SAF1 (SCF-associated factor 1), Saccharomyces cerevisiae

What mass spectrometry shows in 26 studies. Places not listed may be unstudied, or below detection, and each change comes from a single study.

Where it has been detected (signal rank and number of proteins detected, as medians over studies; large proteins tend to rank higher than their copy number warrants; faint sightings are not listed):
* meiotic cells: rank 730 of 2600 (1 study)
* cultured cells: rank 2000 of 3900 (19 studies, middle half 1600 to 2500)

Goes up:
* tunicamycin (4 h) vs untreated, in wild-type Saccharomyces cerevisiae cells grown in SCD medium: quantified only in WT tunicamycin 4 h (n=4)
* tunicamycin (4 h) vs untreated, in rpn4 deletion cells, in wild-type Saccharomyces cerevisiae cells grown in SCD medium: 7.1× (n=4)
* 5 h vs 0 h in sporulation medium, in diploid SK1 budding yeast cells: 1.5× (n=3)
* 10 h vs 0 h in sporulation medium, in diploid SK1 budding yeast cells: 1.8× (n=3)
* 2 h glycerol at 37°C vs glucose, wild type, in Saccharomyces cerevisiae BY4741 cells: 2.9× (n=4)
* 2 ug/ml tunicamycin (3 h) vs untreated, in whole-cell homogenate of Saccharomyces cerevisiae (strain SSY122) cells grown in SCD medium: quantified only in tunicamycin (n=3)
* ethanol vs glucose as carbon source, wild type, in Saccharomyces cerevisiae cells: quantified only in WT ethanol (n=4)
* glucose starvation in SC medium for 20 h vs exponential growth in glucose medium, in haploid Saccharomyces cerevisiae cells grown in SCD medium: 1.6× (n=4)
* prior heat shock vs no heat shock, 20 h glucose starvation, in haploid Saccharomyces cerevisiae cells grown in SCD medium: 1.7× (n=4)

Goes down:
* 2 h recovery vs YPE growth, wild type, in Saccharomyces cerevisiae cells: 1.8× (n=3)
* pho81 deletion vs wild type, both under phosphate starvation, in Saccharomyces cerevisiae W303-derived yeast cells: 1.5× (n=3)

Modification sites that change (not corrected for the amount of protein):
* S266 phosphorylation (P38352): starvation vs exponential growth, in Saccharomyces cerevisiae BY4741 cells: 8.4× higher (n=2)